# FUCA1 Tissue alpha-L-fucosidase, Macaca fascicularis

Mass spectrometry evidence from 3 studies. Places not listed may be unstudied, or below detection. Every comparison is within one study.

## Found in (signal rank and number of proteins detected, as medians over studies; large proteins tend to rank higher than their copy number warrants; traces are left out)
* liver: no. 710 of 4300 (1 study)
* sperm: no. 880 of 1500 (1 study)

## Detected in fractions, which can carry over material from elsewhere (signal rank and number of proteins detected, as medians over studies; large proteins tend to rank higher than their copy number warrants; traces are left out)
* cerebral cortex, synaptosomes: no. 1100 of 7900 (1 study)